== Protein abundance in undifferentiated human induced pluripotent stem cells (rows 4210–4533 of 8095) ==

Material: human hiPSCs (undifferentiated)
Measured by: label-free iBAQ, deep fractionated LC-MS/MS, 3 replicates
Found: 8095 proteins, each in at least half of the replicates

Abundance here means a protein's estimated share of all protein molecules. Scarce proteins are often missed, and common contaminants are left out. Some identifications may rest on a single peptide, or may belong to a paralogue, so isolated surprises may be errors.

Gene name,Abundance (ppm),Found in
SESTD1,8.1,3/3
RABEPK,8.1,3/3
CRYZL1,8.1,3/3
RIPOR1,8.1,3/3
SEMA4C,8.1,3/3
NECTIN1,8.1,3/3
ELOA,8.1,3/3
C1orf198,8.1,3/3
IFITM3,8.1,3/3
GOLGA7,8.1,3/3
HTATIP2,8.1,3/3
MDP1,8.1,3/3
METTL9,8.1,3/3
ZNF48,8.1,3/3
PIBF1,8.1,3/3
DUSP12,8.1,3/3
NSD3,8,3/3
ABL2,8,3/3
MNAT1,8,3/3
CASP2,8,3/3
GPN3,8,3/3
STK38L,8,3/3
HAUS5,8,3/3
GABARAP,8,3/3
PRTFDC1,8,3/3
MICAL3,8,3/3
HECTD3,8,3/3
MIER1,8,3/3
NSMCE3,8,3/3
GPR89B,8,3/3
RNASEH2C,8,3/3
RDH14,8,3/3
WNK3,8,3/3
XPR1,7.9,3/3
GDE1,7.9,3/3
RAD1,7.9,3/3
SLC7A8,7.9,3/3
C8orf33,7.9,3/3
IQGAP3,7.9,3/3
GET1,7.9,3/3
ROBO1,7.9,3/3
INPP4A,7.9,3/3
GEMIN7,7.9,3/3
SLC27A4,7.9,3/3
RICTOR,7.9,3/3
ZNF22,7.9,3/3
TENM3,7.9,3/3
WRAP53,7.9,3/3
TOPBP1,7.8,3/3
DGCR8,7.8,3/3
DHX38,7.8,3/3
XXYLT1,7.8,3/3
ALKBH4,7.8,3/3
SUOX,7.8,3/3
MPI,7.8,3/3
TDRKH,7.8,3/3
ASRGL1,7.8,3/3
KMT2D,7.8,3/3
SNX33,7.8,3/3
FKBP15,7.8,3/3
GPCPD1,7.8,3/3
DAPK3,7.8,3/3
LGMN,7.8,3/3
ALKBH5,7.7,3/3
MALT1,7.7,3/3
RAPGEF1,7.7,3/3
GPATCH2L,7.7,3/3
SDC4,7.7,3/3
KCTD10,7.7,3/3
UBE3C,7.7,3/3
ATAT1,7.7,3/3
ARFGAP3,7.7,3/3
ATP6V1G1,7.7,3/3
PTTG1,7.7,3/3
NAPB,7.7,3/3
MRPL27,7.7,3/3
CENPE,7.7,3/3
KIAA2013,7.7,3/3
APPL2,7.7,3/3
N4BP1,7.7,3/3
PSMG3,7.7,3/3
CUSTOS,7.7,3/3
NOP10,7.7,3/3
CTDSPL2,7.6,3/3
COL4A1,7.6,3/3
SALL3,7.6,3/3
ZNF609,7.6,3/3
FNDC3A,7.6,3/3
NT5C3B,7.6,3/3
ATE1,7.6,3/3
MED8,7.6,3/3
ANKRD40,7.6,3/3
MED27,7.6,3/3
SFXN4,7.6,3/3
SRSF11,7.6,2/3
KIF1C,7.6,3/3
USP3,7.6,3/3
TMEM123,7.6,3/3
ALDH1L2,7.6,3/3
ARHGEF18,7.6,3/3
EPM2AIP1,7.6,3/3
INTS2,7.6,3/3
SETD2,7.6,3/3
SFXN2,7.6,3/3
MAX,7.6,3/3
BIRC5,7.6,3/3
IGSF3,7.6,3/3
SELENON,7.5,3/3
VGF,7.5,3/3
SMARCAL1,7.5,3/3
MRPL30,7.5,3/3
SPATS2,7.5,3/3
GNAI1,7.5,3/3
TAF6L,7.5,3/3
QPCTL,7.5,3/3
PCGF6,7.5,3/3
FAM184A,7.5,3/3
ESPL1,7.5,3/3
HAPLN3,7.5,3/3
TBCK,7.5,3/3
SH3KBP1,7.5,3/3
C3orf38,7.5,3/3
CCDC9,7.5,3/3
SELENOF,7.5,3/3
BCL2L1,7.5,3/3
GPC1,7.5,3/3
WDR59,7.4,3/3
UQCR10,7.4,2/3
PPFIA3,7.4,3/3
RPL26L1,7.4,3/3
ATP6V0C,7.4,3/3
DNLZ,7.4,3/3
AKT2,7.4,3/3
CDC7,7.4,3/3
ATR,7.4,3/3
METTL14,7.4,3/3
TMEM9,7.4,3/3
PDE5A,7.4,3/3
ACOX1,7.4,3/3
TSPAN6,7.4,3/3
STX3,7.4,3/3
TFB1M,7.4,3/3
AURKA,7.4,3/3
ARL8A,7.4,3/3
ARL6,7.4,2/3
NDUFA11,7.4,3/3
COL26A1,7.3,3/3
N4BP3,7.3,3/3
CD2BP2,7.3,3/3
WDR26,7.3,3/3
GCFC2,7.3,3/3
EMC3,7.3,3/3
ABHD4,7.3,3/3
KLHDC4,7.3,3/3
TTL,7.3,3/3
NDRG2,7.3,3/3
ID1,7.3,3/3
ITGA2,7.3,3/3
RABGEF1,7.3,3/3
C17orf75,7.3,3/3
TSPAN3,7.3,3/3
HMCES,7.3,3/3
DHRS13,7.3,3/3
TRIM21,7.3,3/3
DHODH,7.3,3/3
ATP5IF1,7.3,3/3
HAUS3,7.3,3/3
ADGRB3,7.3,3/3
DCXR,7.3,3/3
KATNB1,7.3,3/3
SERPINB6,7.3,3/3
NDUFS8,7.2,3/3
COG1,7.2,3/3
CLSTN1,7.2,3/3
KIAA1217,7.2,3/3
MEAF6,7.2,3/3
MAPK8IP3,7.2,3/3
SLC19A1,7.2,3/3
RASSF2,7.2,3/3
CBLL1,7.2,3/3
PITPNM1,7.2,3/3
BCAS3,7.2,3/3
THNSL1,7.2,3/3
DRAP1,7.2,3/3
UCKL1,7.2,3/3
HEATR6,7.2,3/3
GDAP1L1,7.2,3/3
MTMR1,7.2,3/3
TSPAN14,7.2,3/3
ATP6AP1,7.2,3/3
MED14,7.1,3/3
SLC38A5,7.1,3/3
PPM1H,7.1,3/3
MTO1,7.1,3/3
TAF5,7.1,3/3
SETX,7.1,3/3
GTSE1,7.1,3/3
WDR41,7.1,3/3
MTHFS,7.1,3/3
PHF3,7.1,3/3
SETMAR,7.1,3/3
CDIPT,7.1,3/3
HSF1,7.1,3/3
URI1,7.1,3/3
CASC3,7.1,3/3
NT5C3A,7.1,3/3
MED23,7.1,3/3
STK38,7.1,3/3
UBR3,7.1,3/3
DPCD,7.1,3/3
ABT1,7,3/3
MOB3B,7,3/3
PIGK,7,3/3
FAM32A,7,3/3
EXTL3,7,3/3
LAGE3,7,3/3
MAPK8,7,3/3
SCFD2,7,3/3
SMN1,7,3/3
CLCN7,7,3/3
DAAM1,7,3/3
FLT1,7,3/3
MCUR1,7,3/3
ALS2,7,3/3
SPTBN4,7,3/3
ITGA7,7,3/3
MRPS33,7,3/3
SFSWAP,7,3/3
PTP4A2,7,3/3
MYLK3,7,2/3
SNX8,7,3/3
TRIM3,7,3/3
TRIML2,7,3/3
THBS1,6.9,3/3
OSBPL3,6.9,3/3
PIP4P1,6.9,3/3
EMSY,6.9,3/3
GATM,6.9,3/3
TBP,6.9,3/3
OBI1,6.9,3/3
NENF,6.9,3/3
CCDC50,6.9,3/3
COL6A1,6.9,3/3
ERI1,6.9,3/3
HEATR5B,6.9,3/3
ST6GAL1,6.9,3/3
NSUN4,6.9,3/3
LIPA,6.9,3/3
ALK,6.9,3/3
ATPAF1,6.9,3/3
SMAD1,6.9,3/3
MOCS3,6.9,3/3
TIMM21,6.9,3/3
GLTP,6.9,3/3
ANO10,6.8,3/3
MTFP1,6.8,3/3
INTS6L,6.8,2/3
CDK5,6.8,3/3
PTTG1IP,6.8,3/3
ORC6,6.8,3/3
RAB33B,6.8,3/3
MOB2,6.8,3/3
PIPOX,6.8,3/3
HPCAL4,6.8,3/3
ZNF644,6.8,3/3
KLHL9,6.8,3/3
INTS9,6.8,3/3
SPART,6.8,3/3
AHNAK,6.8,3/3
COASY,6.8,3/3
MLF2,6.8,3/3
ANAPC10,6.8,3/3
PRKACA,6.8,3/3
EFNB1,6.8,3/3
RRAGA,6.8,3/3
PHKB,6.7,3/3
GRIP1,6.7,3/3
ARHGAP21,6.7,3/3
RAPH1,6.7,3/3
GRB10,6.7,3/3
CLPTM1L,6.7,3/3
KBTBD6,6.7,3/3
CHID1,6.7,3/3
PCNT,6.7,3/3
TAF4,6.7,3/3
LDAH,6.7,3/3
TTC19,6.7,3/3
GNPNAT1,6.7,3/3
DOLPP1,6.7,3/3
TMEM132A,6.7,3/3
RTN4IP1,6.7,3/3
NFKB2,6.7,3/3
AP1S1,6.7,3/3
SH3BP5L,6.7,3/3
FIGNL1,6.6,3/3
OR4K3,6.6,3/3
TTC5,6.6,3/3
ENPP1,6.6,3/3
AGA,6.6,3/3
ASAP3,6.6,3/3
GPN1,6.6,3/3
TMED5,6.6,3/3
NEK1,6.6,3/3
ABCC1,6.6,3/3
CHN2,6.6,3/3
SRFBP1,6.6,3/3
AGTRAP,6.6,3/3
MRPS12,6.6,3/3
MGAT1,6.6,3/3
FGFBP3,6.6,3/3
MECP2,6.6,3/3
VKORC1L1,6.6,2/3
NABP2,6.6,3/3
SNTB2,6.6,3/3
POLR3F,6.6,3/3
VPS26C,6.6,3/3
FRG1,6.6,3/3
SARAF,6.6,3/3
QSOX1,6.5,3/3
MRTFB,6.5,3/3
ZFYVE16,6.5,3/3
MAVS,6.5,3/3
RBSN,6.5,3/3
FREM2,6.5,3/3